Proteome of mouse splenic B cells activated with anti-IgM and anti-CD40 [1-416 of 7489]

CD23-positive B cells were purified from the spleens of wild-type mice. They were cultured for three days with antibodies against surface IgM and CD40, which mimic antigen-receptor engagement and T-cell help. The cells were lysed whole, and the phosphopeptide-depleted fraction of the digest was measured with isobaric tags to rank protein abundance.

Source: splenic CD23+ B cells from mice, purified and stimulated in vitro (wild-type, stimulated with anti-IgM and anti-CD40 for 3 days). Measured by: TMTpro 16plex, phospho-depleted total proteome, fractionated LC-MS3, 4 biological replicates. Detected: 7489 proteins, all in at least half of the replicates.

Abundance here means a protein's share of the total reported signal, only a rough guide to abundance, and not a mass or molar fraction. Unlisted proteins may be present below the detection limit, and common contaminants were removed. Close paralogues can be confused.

rank,symbol,protein,share (%)
1,Actb,"Actin, beta",0.57
2,Myh9,Myosin-9,0.41
3,H2bc12,Histone H2B type 1-K,0.39
4,Eef1a1,Elongation factor 1-alpha 1,0.37
5,Hspd1,"60 kDa heat shock protein, mitochondrial",0.33
6,Hspa8,Uncharacterized protein,0.28
7,Eef2,Elongation factor 2,0.25
8,Hsp90ab1,Heat shock protein 84b,0.23
9,Gapdh,Glyceraldehyde-3-phosphate dehydrogenase,0.22
10,Tubb5,Tubulin beta-5 chain,0.21
11,Hnrnpu,Heterogeneous nuclear ribonucleoprotein U,0.21
12,Lcp1,Plastin-2,0.21
13,EG433182,2-phospho-D-glycerate hydro-lyase,0.21
14,Macf1,Microtubule-actin cross-linking factor 1,0.21
15,Dync1h1,Cytoplasmic dynein 1 heavy chain 1,0.19
16,Tuba1c,Tubulin alpha chain,0.18
17,Flna,Filamin-A,0.18
18,Iqgap1,Ras GTPase-activating-like protein IQGAP1,0.18
19,Pfn1,Profilin,0.17
20,Tln1,Talin-1,0.17
21,Atp5f1b,"ATP synthase F(1) complex catalytic subunit beta, mitochondrial",0.15
22,Rnf213,E3 ubiquitin-protein ligase RNF213,0.15
23,Hsp90b1,"Heat shock protein 90, beta (Grp94), member 1",0.15
24,mKIAA0034,MKIAA0034 protein,0.14
25,Wdfy4,WD repeat- and FYVE domain-containing protein 4,0.14
26,Pkm,Pyruvate kinase PKM,0.14
27,Tkt,Transketolase,0.14
28,Ncl,Nucleolin,0.14
29,Cct2,CCT-beta,0.13
30,Coro1a,Coronin,0.13
31,Calr,Calreticulin,0.13
32,Snrnp200,U5 small nuclear ribonucleoprotein 200 kDa helicase,0.13
33,Pcna,Proliferating cell nuclear antigen,0.13
34,Ranbp2,E3 SUMO-protein ligase RanBP2,0.13
35,Atp5f1a,"ATP synthase F(1) complex subunit alpha, mitochondrial",0.13
36,Sptan1,Spna2 protein,0.13
37,Hnrnpk,Heterogeneous nuclear ribonucleoprotein K,0.12
38,Cct7,T-complex protein 1 subunit eta,0.12
39,Cct6a,"Chaperonin containing Tcp1, subunit 6a (Zeta)",0.12
40,Gcn1,Stalled ribosome sensor GCN1,0.12
41,Msn,Moesin,0.12
42,Fasn,Fatty acid synthase,0.12
43,Hnrnpf,Heterogeneous nuclear ribonucleoprotein F,0.12
44,Mdn1,Midasin,0.12
45,Pgk1,Phosphoglycerate kinase 1,0.12
46,Cfl1,Cofilin-1,0.11
47,Ldha,L-lactate dehydrogenase,0.11
48,Hspa5,Endoplasmic reticulum chaperone BiP,0.11
49,Dock2,Dedicator of cytokinesis protein 2,0.11
50,Uba1,Ubiquitin-activating enzyme E1,0.11
51,Mybbp1a,Myb-binding protein 1A,0.11
52,Hspa9,"Stress-70 protein, mitochondrial",0.11
53,Tpr,Nucleoprotein TPR,0.11
54,Hnrnpl,Heterogeneous nuclear ribonucleoprotein L,0.11
55,Mki67,Proliferation marker protein Ki-67,0.11
56,Top2b,DNA topoisomerase 2-beta,0.11
57,Vcp,Transitional endoplasmic reticulum ATPase,0.1
58,Sptbn1,"Spectrin beta chain, non-erythrocytic 1",0.1
59,Rrbp1,Ribosome-binding protein 1,0.1
60,Prpf8,Pre-mRNA-processing-splicing factor 8,0.1
61,Dhx9,DEAH box protein 9,0.1
62,Dnmt1,DNA (cytosine-5)-methyltransferase,0.1
63,Mycbp2,RCR-type E3 ubiquitin transferase,0.1
64,Chd4,DNA helicase,0.1
65,Aldoa,Fructose-bisphosphate aldolase,0.099
66,Ubr4,E3 ubiquitin-protein ligase UBR4,0.097
67,Ptbp1,Polypyrimidine tract-binding protein 1,0.096
68,Parp1,Poly [ADP-ribose] polymerase,0.096
69,Hspa4,Heat shock 70 kDa protein 4,0.096
70,Cct8,CCT-theta,0.095
71,Ddx21,Nucleolar RNA helicase 2,0.094
72,Pcbp1,Poly(rC)-binding protein 1,0.093
73,P4hb,Protein disulfide-isomerase,0.092
74,Ptpn6,Tyrosine-protein phosphatase non-receptor type 6,0.092
75,Huwe1,HECT-type E3 ubiquitin transferase,0.091
76,Tcp1,T-complex protein 1 subunit alpha,0.091
77,Cct5,T-complex protein 1 subunit epsilon,0.09
78,Eif3a,Eukaryotic translation initiation factor 3 subunit A,0.09
79,Mthfd1,"C-1-tetrahydrofolate synthase, cytoplasmic",0.089
80,Npm1,Nucleophosmin,0.088
81,Eif4a1,Eukaryotic initiation factor 4A-I,0.087
82,Cad,Multifunctional protein CAD,0.086
83,Eif5a,Eukaryotic translation initiation factor 5A-1,0.085
84,Swap70,Switch-associated protein 70,0.085
85,Myo9b,Unconventional myosin-IXb,0.084
86,Rplp0,60S acidic ribosomal protein P0,0.084
87,Acly,ATP-citrate synthase,0.084
88,Actn4,Non-muscle alpha-actinin 4,0.084
89,Numa1,Nuclear mitotic apparatus protein 1,0.083
90,Trrap,Transformation/transcription domain-associated protein,0.082
91,Ptprc,Receptor-type tyrosine-protein phosphatase C,0.081
92,Cse1l,Exportin-2,0.08
93,Pdia4,Protein disulfide-isomerase A4,0.08
94,Ddx3x,RNA helicase,0.08
95,Mthfd1l,"Monofunctional C1-tetrahydrofolate synthase, mitochondrial",0.079
96,Ahcy,Adenosylhomocysteinase,0.079
97,Lmnb1,Lamin-B1,0.079
98,Lrpprc,"Leucine-rich PPR motif-containing protein, mitochondrial",0.079
99,Atrx,Transcriptional regulator ATRX,0.078
100,Epb41l2,Band 4.1-like protein 2,0.078
101,Eea1,Early endosome antigen 1,0.078
102,Smchd1,Structural maintenance of chromosomes flexible hinge domain-containing protein 1,0.078
103,Ckap5,Cytoskeleton-associated protein 5,0.078
104,Utp20,Small subunit processome component 20 homolog,0.078
105,Xpo1,Exportin-1,0.077
106,Ppia,Peptidyl-prolyl cis-trans isomerase,0.077
107,Plcg2,"1-phosphatidylinositol 4,5-bisphosphate phosphodiesterase gamma-2",0.077
108,Ahnak,AHNAK nucleoprotein (desmoyokin),0.076
109,Mcm3,DNA helicase,0.076
110,Usp9x,Ubiquitinyl hydrolase 1,0.076
111,Birc6,UBC core domain-containing protein,0.076
112,Arpc2,Actin-related protein 2/3 complex subunit 2,0.075
113,Pa2g4,Peptidase_M24 domain-containing protein,0.075
114,Smc2,Structural maintenance of chromosomes protein 2,0.075
115,Pdia3,Protein disulfide-isomerase A3,0.075
116,Eprs1,Bifunctional glutamate/proline--tRNA ligase,0.075
117,Ecpas,Proteasome adapter and scaffold protein ECM29,0.074
118,Ncapd2,Condensin complex subunit 1,0.074
119,Smc1a,Structural maintenance of chromosomes protein 1A,0.074
120,Syne2,Nesprin-2,0.074
121,Dock10,Dedicator of cytokinesis protein 10,0.073
122,Prdx1,Peroxiredoxin-1,0.073
123,Rps4x,Small ribosomal subunit protein eS4,0.073
124,Sf3b1,Splicing factor 3B subunit 1,0.073
125,Flnb,Filamin-B,0.072
126,Lig1,DNA ligase,0.072
127,Rack1,Small ribosomal subunit protein RACK1,0.072
128,Hsp90aa1,Heat shock protein HSP 90-alpha,0.072
129,Dnajc13,DnaJ heat shock protein family (Hsp40) member C13,0.071
130,Inpp5d,"Phosphatidylinositol 3,4,5-trisphosphate 5-phosphatase 1",0.071
131,Rps27a,Ubiquitin-ribosomal protein eS31 fusion protein,0.071
132,Cnot1,CCR4-NOT transcription complex subunit 1,0.071
133,Trip12,E3 ubiquitin-protein ligase TRIP12,0.071
134,Gdi2,Rab GDP dissociation inhibitor beta,0.071
135,Rps3,40S ribosomal protein S3,0.071
136,Cd74,"CD74 antigen (Invariant polypeptide of major histocompatibility complex, class II antigen-associated)",0.07
137,Smc3,Structural maintenance of chromosomes protein 3,0.07
138,Cct3,T-complex protein 1 subunit gamma,0.07
139,Srrm2,Serine/arginine repetitive matrix protein 2,0.07
140,Plec,Plectin,0.07
141,Dock11,Dedicator of cytokinesis protein 11,0.07
142,Eftud2,116 kDa U5 small nuclear ribonucleoprotein component,0.07
143,Prrc2c,Protein PRRC2C,0.07
144,Heatr1,HEAT repeat-containing protein 1,0.07
145,Stip1,Stress-induced-phosphoprotein 1,0.069
146,Hnrnpm,Uncharacterized protein,0.069
147,Vars,Valyl-tRNA synthetase,0.069
148,Top2a,DNA topoisomerase 2-alpha,0.069
149,Sympk,Symplekin,0.069
150,Cct4,T-complex protein 1 subunit delta,0.068
151,Uggt1,UDP-glucose:glycoprotein glucosyltransferase 1,0.068
152,Cap1,Adenylyl cyclase-associated protein 1,0.068
153,Tpp2,Tripeptidyl-peptidase 2,0.068
154,Ipo5,Importin-5,0.068
155,Mcm6,DNA replication licensing factor MCM6,0.067
156,Rpl3,Uncharacterized protein,0.067
157,Cand1,Cullin-associated NEDD8-dissociated protein 1,0.066
158,Supt16,FACT complex subunit,0.066
159,Tpi1,Triosephosphate isomerase,0.065
160,Kif15,Kinesin-like protein KIF15,0.065
161,Eef1g,Elongation factor 1-gamma,0.065
162,Myo5a,Unconventional myosin-Va,0.065
163,Nop58,Nucleolar protein 58,0.065
164,Txn,Thioredoxin,0.064
165,Atic,Bifunctional purine biosynthesis protein ATIC,0.064
166,Bzw1,Basic leucine zipper and W2 domain-containing protein 1,0.063
167,Fh,"Fumarate hydratase, mitochondrial",0.063
168,Tfrc,Transferrin receptor protein 1,0.063
169,Usp7,Ubiquitin carboxyl-terminal hydrolase 7,0.063
170,Trim28,Tripartite motif-containing 28,0.063
171,Psmd2,26S proteasome non-ATPase regulatory subunit 2,0.063
172,Copa,Coatomer subunit alpha,0.063
173,Herc4,Probable E3 ubiquitin-protein ligase HERC4,0.063
174,Hnrnpc,Heterogeneous nuclear ribonucleoproteins C1/C2,0.063
175,Gart,Trifunctional purine biosynthetic protein adenosine-3,0.063
176,Gpi,Glucose-6-phosphate isomerase,0.063
177,Mdh2,"Malate dehydrogenase, mitochondrial",0.062
178,Glg1,Golgi apparatus protein 1,0.062
179,Gm20390,Nucleoside diphosphate kinase,0.062
180,Kpnb1,Importin N-terminal domain-containing protein,0.062
181,Ywhae,14-3-3 protein epsilon,0.062
182,Diaph1,Protein diaphanous homolog 1,0.062
183,Ywhaz,14-3-3 protein zeta/delta,0.062
184,Pold1,DNA polymerase delta catalytic subunit,0.061
185,Wdr1,WD repeat-containing protein 1,0.061
186,Ogdh,2-oxoglutarate dehydrogenase complex component E1,0.061
187,Hnrnpa1,Helix-destabilizing protein,0.061
188,Vcl,Vinculin,0.061
189,Larp1,La-related protein 1,0.061
190,Ap1b1,AP-1 complex subunit beta-1,0.06
191,Copb1,Coatomer subunit beta,0.06
192,Sf3b3,"Splicing factor 3b, subunit 3",0.06
193,H2ac20,Histone H2A,0.06
194,Smarca5,SWI/SNF-related matrix-associated actin-dependent regulator of chromatin subfamily A member 5,0.06
195,Stat1,Signal transducer and activator of transcription,0.06
196,Tcof1,Treacle protein,0.06
197,Eif4g1,Eukaryotic translation initiation factor 4 gamma 1,0.059
198,Lars1,"Leucine--tRNA ligase, cytoplasmic",0.059
199,Hmgb1,High mobility group protein 1,0.059
200,Anxa6,Annexin,0.059
201,Dock8,Dedicator of cytokinesis protein 8,0.059
202,Prkdc,DNA-dependent protein kinase catalytic subunit,0.059
203,Nasp,Nuclear autoantigenic sperm protein,0.059
204,Mcm7,DNA replication licensing factor MCM7,0.059
205,Prep,Prolyl endopeptidase,0.059
206,Mndal,Myeloid cell nuclear differentiation antigen-like protein,0.058
207,Oxct1,"Succinyl-CoA:3-ketoacid coenzyme A transferase 1, mitochondrial",0.058
208,Znf318,Zinc finger protein 318,0.058
209,Nipbl,Nipped-B-like protein,0.058
210,Pfas,Phosphoribosylformylglycinamidine synthase,0.058
211,Hnrnpa2b1,Heterogeneous nuclear ribonucleoproteins A2/B1,0.057
212,Ywhaq,14-3-3 protein theta,0.057
213,Psmc3,26S proteasome regulatory subunit 6A,0.057
214,Acin1,Apoptotic chromatin condensation inducer in the nucleus,0.057
215,Pfkp,"ATP-dependent 6-phosphofructokinase, platelet type",0.057
216,Rock1,Rho-associated protein kinase 1,0.057
217,Myo1e,Unconventional myosin-Ie,0.056
218,Nampt,Nicotinamide phosphoribosyltransferase,0.056
219,Sf3a1,Splicing factor 3A subunit 1,0.056
220,Syncrip,Heterogeneous nuclear ribonucleoprotein Q,0.056
221,Usp34,Ubiquitin carboxyl-terminal hydrolase 34,0.056
222,Ehd1,EH-domain containing 1,0.056
223,Pygb,"Alpha-1,4 glucan phosphorylase",0.056
224,Dnmt3a,DNA (cytosine-5)-methyltransferase 3A,0.056
225,Pola1,DNA polymerase alpha catalytic subunit,0.056
226,Prkcb,Protein kinase C beta type,0.055
227,Smc4,Structural maintenance of chromosomes protein 4,0.055
228,Rpl11,60S ribosomal protein L11,0.055
229,Kars,Lysine--tRNA ligase,0.055
230,Pdcd11,Protein RRP5 homolog,0.055
231,Nfkb1,Nuclear factor NF-kappa-B p105 subunit,0.055
232,Thoc2,THO complex subunit 2,0.055
233,Eif5b,Eukaryotic translation initiation factor 5B,0.055
234,Rpl23,Large ribosomal subunit protein uL14,0.055
235,Ncor1,Nuclear receptor corepressor 1,0.055
236,Hip1r,Huntingtin-interacting protein 1-related protein,0.055
237,Pml,Promyelocytic leukemia,0.055
238,Polr2a,DNA-directed RNA polymerase subunit,0.054
239,Parp14,Protein mono-ADP-ribosyltransferase PARP14,0.054
240,Nup205,Nucleoporin 205,0.054
241,Ccar1,Cell division cycle and apoptosis regulator protein 1,0.054
242,Naa15,"N-alpha-acetyltransferase 15, NatA auxiliary subunit",0.054
243,Phb2,Prohibitin-2,0.054
244,Phf3,PHD finger protein 3,0.054
245,Pcnt,Pericentrin,0.054
246,Dhx15,RNA helicase,0.054
247,Golgb1,"Golgi autoantigen, golgin subfamily b, macrogolgin 1",0.054
248,Ssb,Lupus La protein homolog,0.053
249,Ide,Insulin-degrading enzyme,0.053
250,Hnrnph1,Heterogeneous nuclear ribonucleoprotein H,0.053
251,Mtdh,Protein LYRIC,0.053
252,Msh6,DNA mismatch repair protein Msh6,0.053
253,Helz2,Helicase with zinc finger domain 2,0.053
254,Atp1a1,Sodium/potassium-transporting ATPase subunit alpha-1,0.052
255,Bptf,Bromodomain PHD finger transcription factor,0.052
256,Fkbp4,Peptidyl-prolyl cis-trans isomerase FKBP4,0.052
257,Arf1,ADP-ribosylation factor 1,0.052
258,Pds5a,Sister chromatid cohesion protein PDS5 homolog A,0.052
259,Zzef1,Zinc finger ZZ-type and EF-hand domain-containing protein 1,0.052
260,Hnrnpa3,Heterogeneous nuclear ribonucleoprotein A3,0.052
261,Uba6,Ubiquitin-like modifier-activating enzyme 6,0.052
262,Ints1,Integrator complex subunit 1,0.052
263,Acaca,Acetyl-CoA carboxylase 1,0.051
264,Tnpo1,Transportin-1,0.051
265,Sf3b2,Splicing factor 3B subunit 2,0.051
266,Son,Protein SON,0.051
267,Htt,Huntingtin,0.051
268,Rpl5,Large ribosomal subunit protein uL18,0.051
269,Ankfy1,Rabankyrin-5,0.051
270,Btaf1,B-TFIID TATA-box-binding protein-associated factor 1,0.051
271,Akap13,A-kinase anchor protein 13,0.051
272,Rps3a,Small ribosomal subunit protein eS1,0.051
273,Usp24,Ubiquitinyl hydrolase 1,0.05
274,Nsun2,NOL1/NOP2/Sun domain family member 2,0.05
275,Taldo1,Transaldolase,0.05
276,Eif3c,Eukaryotic translation initiation factor 3 subunit C,0.05
277,Hectd1,HECT-type E3 ubiquitin transferase,0.05
278,Ddb1,DNA damage-binding protein 1,0.05
279,Pyhin1,Pyrin and HIN domain-containing protein 1,0.05
280,Map4,Microtubule-associated protein 4,0.05
281,Urb1,Nucleolar pre-ribosomal-associated protein 1,0.05
282,Pi4ka,Phosphatidylinositol 4-kinase alpha,0.05
283,Rad50,DNA repair protein RAD50,0.05
284,Slc25a5,ADP/ATP translocase 2,0.05
285,Pgam1,Phosphoglycerate mutase,0.05
286,Rpl9,60S ribosomal protein L9,0.05
287,Aldh2,"Aldehyde dehydrogenase, mitochondrial",0.05
288,Kif5b,Kinesin-1 heavy chain,0.049
289,Psme1,Proteasome activator complex subunit 1,0.049
290,H2-Aa,"H-2 class II histocompatibility antigen, A-B alpha chain",0.049
291,Matr3,MKIAA0723 protein,0.049
292,Uba2,SUMO-activating enzyme subunit 2,0.049
293,Hadha,"Trifunctional enzyme subunit alpha, mitochondrial",0.049
294,Sh3kbp1,SH3 domain-containing kinase-binding protein 1,0.049
295,Ogt,UDP-N-acetylglucosamine--peptide N-acetylglucosaminyltransferase 110 kDa subunit,0.049
296,Fryl,FRY-like transcription coactivator,0.049
297,Flii,Protein flightless-1 homolog,0.049
298,Kif4,Chromosome-associated kinesin KIF4,0.048
299,Plek,Pleckstrin,0.048
300,Snd1,Staphylococcal nuclease domain-containing protein 1,0.048
301,Khsrp,Far upstream element-binding protein 2,0.048
302,Upf1,Regulator of nonsense transcripts 1,0.048
303,Atm,Serine-protein kinase ATM,0.048
304,Psmd1,26S proteasome non-ATPase regulatory subunit 1,0.048
305,Dis3,Exosome complex exonuclease RRP44,0.048
306,Copb2,Coatomer subunit beta',0.048
307,Dennd4b,DENN domain-containing protein 4B,0.048
308,Ganab,Alpha glucosidase 2 alpha neutral subunit,0.048
309,Pnn,Pinin,0.047
310,Nckap1l,Nck-associated protein 1-like,0.047
311,Psma1,Proteasome subunit alpha type,0.047
312,Pdcd6ip,Programmed cell death 6-interacting protein,0.047
313,Supt6h,Transcription elongation factor SPT6,0.047
314,Got2,"Aspartate aminotransferase, mitochondrial",0.047
315,Shmt2,"Serine hydroxymethyltransferase, mitochondrial",0.047
316,Ahctf1,Protein ELYS,0.047
317,Nup98,Nuclear pore complex protein Nup96,0.047
318,Gbf1,Golgi-specific brefeldin A-resistance guanine nucleotide exchange factor 1,0.047
319,Cyfip2,Cytoplasmic FMR1-interacting protein 2,0.047
320,Tut4,Terminal uridylyltransferase 4,0.047
321,Arfgef1,Brefeldin A-inhibited guanine nucleotide-exchange protein 1,0.047
322,Hcfc1,Host cell factor 1,0.047
323,Fanci,Fanconi anemia group I protein homolog,0.047
324,Hnrnpul2,Heterogeneous nuclear ribonucleoprotein U-like protein 2,0.047
325,Rrp12,RRP12-like protein,0.047
326,Ddx1,ATP-dependent RNA helicase DDX1,0.047
327,Kntc1,Kinetochore-associated protein 1,0.047
328,Smg1,Serine/threonine-protein kinase SMG1,0.047
329,Rps6ka1,Non-specific serine/threonine protein kinase,0.046
330,Ppp2r1a,Serine/threonine-protein phosphatase 2A 65 kDa regulatory subunit A alpha isoform,0.046
331,Nfkb2,Nuclear factor NF-kappa-B p100 subunit,0.046
332,Erp29,Endoplasmic reticulum resident protein 29,0.046
333,Rcc2,Protein RCC2,0.046
334,Ptk2b,Non-specific protein-tyrosine kinase,0.046
335,Rbm25,RNA-binding protein 25,0.046
336,Nono,Uncharacterized protein,0.046
337,Ywhag,14-3-3 protein gamma subtype,0.046
338,Esyt1,Extended synaptotagmin-1,0.046
339,Sec31a,Protein transport protein Sec31A,0.046
340,Baz1b,Tyrosine-protein kinase BAZ1B,0.046
341,Pds5b,Sister chromatid cohesion protein PDS5 homolog B,0.045
342,Mtrex,Exosome RNA helicase MTR4,0.045
343,Jak1,Tyrosine-protein kinase,0.045
344,Rpl4,Large ribosomal subunit protein uL4,0.045
345,Ddx39a,RNA helicase,0.045
346,Dars1,"Aspartate--tRNA ligase, cytoplasmic",0.045
347,Ubr5,E3 ubiquitin-protein ligase UBR5,0.045
348,Rps7,40S ribosomal protein S7,0.045
349,Ap3b1,AP-3 complex subunit beta-1,0.045
350,Chd8,Chromodomain-helicase-DNA-binding protein 8,0.045
351,Eef1d,Elongation factor 1-delta,0.045
352,Immt,MICOS complex subunit Mic60,0.045
353,Eif4a3,Eukaryotic initiation factor 4A-III,0.045
354,Spag9,C-Jun-amino-terminal kinase-interacting protein 4,0.045
355,Ylpm1,YLP motif-containing protein 1,0.045
356,Rars1,"Arginine--tRNA ligase, cytoplasmic",0.045
357,Samhd1,Deoxynucleoside triphosphate triphosphohydrolase SAMHD1,0.045
358,Thrap3,Thyroid hormone receptor-associated protein 3,0.045
359,Pdcd4,Programmed cell death protein 4,0.045
360,Vav3,Guanine nucleotide exchange factor VAV3,0.045
361,Rtcb,RNA-splicing ligase RtcB homolog,0.045
362,Marcks,Myristoylated alanine-rich C-kinase substrate,0.045
363,Anxa5,Annexin A5,0.045
364,Hnrnpab,S1 protein D2,0.044
365,Phgdh,D-3-phosphoglycerate dehydrogenase,0.044
366,Nup133,Nuclear pore complex protein Nup133,0.044
367,Nup214,Nuclear pore complex protein Nup214,0.044
368,Kdm3b,Lysine-specific demethylase 3B,0.044
369,Usp5,Ubiquitin carboxyl-terminal hydrolase,0.044
370,Lta4h,Leukotriene A-4 hydrolase,0.044
371,Aars1,"Alanine--tRNA ligase, cytoplasmic",0.044
372,Hyou1,Hypoxia up-regulated protein 1,0.044
373,Ltn1,E3 ubiquitin-protein ligase listerin,0.044
374,Cul4b,Cullin-4B,0.044
375,Mia3,Transport and Golgi organization protein 1 homolog,0.044
376,Mvp,Major vault protein,0.044
377,Rpn1,Dolichyl-diphosphooligosaccharide--protein glycosyltransferase subunit 1,0.044
378,Hells,Lymphocyte-specific helicase,0.044
379,Copg1,Coatomer subunit gamma-1,0.044
380,Itpr3,"Inositol 1,4,5-trisphosphate-gated calcium channel ITPR3",0.044
381,Strbp,Spermatid perinuclear RNA-binding protein,0.044
382,Actr3,Actin-like protein 3,0.044
383,Npepps,Puromycin-sensitive aminopeptidase,0.044
384,Glod4,Glyoxalase domain-containing protein 4,0.044
385,Vdac1,Non-selective voltage-gated ion channel VDAC1,0.044
386,Tpm3,Uncharacterized protein,0.044
387,Septin7,Septin-7,0.044
388,Atp5c1,ATP synthase subunit gamma,0.044
389,Hmgb2,High mobility group protein B2,0.044
390,Gcc2,GRIP and coiled-coil domain-containing protein 2,0.044
391,Rrm1,Ribonucleoside-diphosphate reductase large subunit,0.044
392,Rif1,Telomere-associated protein RIF1,0.043
393,Nrdc,Nardilysin,0.043
394,Hdlbp,Vigilin,0.043
395,Gspt1,Eukaryotic peptide chain release factor GTP-binding subunit ERF3A,0.043
396,Nup153,Nucleoporin 153,0.043
397,Mcm5,DNA replication licensing factor MCM5,0.043
398,Set,SET translocation,0.043
399,Smarca4,SWI/SNF-related matrix-associated actin-dependent regulator of chromatin subfamily A member 4,0.043
400,Sucla2,"Succinate--CoA ligase [ADP-forming] subunit beta, mitochondrial",0.043
401,Glud1,"Glutamate dehydrogenase 1, mitochondrial",0.043
402,Nup93,Nuclear pore complex protein Nup93,0.043
403,Eif3b,Eukaryotic translation initiation factor 3 subunit B,0.043
404,Erap1,Endoplasmic reticulum aminopeptidase 1,0.043
405,Ep300,Histone acetyltransferase p300,0.043
406,Dhx29,ATP-dependent RNA helicase DHX29,0.043
407,Aco2,"Aconitate hydratase, mitochondrial",0.042
408,Pbrm1,Protein polybromo-1,0.042
409,Ppp1r12a,Protein phosphatase 1 regulatory subunit 12A,0.042
410,Mcm2,DNA replication licensing factor MCM2,0.042
411,Plaa,Phospholipase A-2-activating protein,0.042
412,Mcm4,DNA replication licensing factor MCM4,0.042
413,Rps2,40S ribosomal protein S2,0.042
414,Hmgn5,High mobility group nucleosome-binding domain-containing protein 5,0.042
415,Itsn2,Intersectin-2,0.042
416,Rpl6,Large ribosomal subunit protein eL6,0.042

Cytoskeletal proteins (actin, non-muscle myosin-9, plastin-2, coronin) sit near the top together with translation factors, chaperones and glycolytic enzymes, as expected for a lymphocyte. PCNA ranks high, which fits B cells that are proliferating after stimulation. Values are each protein's share of the summed signal, not absolute amounts.